**VIT_13s0067g00900 – Phosphoinositide phospholipase C in Vitis vinifera**

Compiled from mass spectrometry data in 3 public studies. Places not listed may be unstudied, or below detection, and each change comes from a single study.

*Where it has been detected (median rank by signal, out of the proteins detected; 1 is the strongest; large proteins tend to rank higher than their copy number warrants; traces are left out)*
- berry skin | rank 380 of 1000 (1 study)
- berry skin (Vitis vinifera with Vitis berlandieri with Vitis riparia) | rank 460 of 1000 (1 study)
- young leaf | rank 730 of 2400 (1 study)
- young leaf (Vitis vinifera with Grapevine red blotch virus) | rank 830 of 2400 (1 study)
- berry mesocarp | rank 650 of 1400 (1 study)
- berry skin (Vitis vinifera with Vitis labrusca) | rank 550 of 820 (1 study)
- leaf petiole (Vitis vinifera with Grapevine red blotch virus) | rank 1300 of 4000 (1 study)
- leaf petiole | rank 1400 of 3900 (1 study)
- leaf (Vitis vinifera with Grapevine red blotch virus) | rank 1600 of 3000 (1 study)
- leaf | rank 1900 of 2900 (1 study)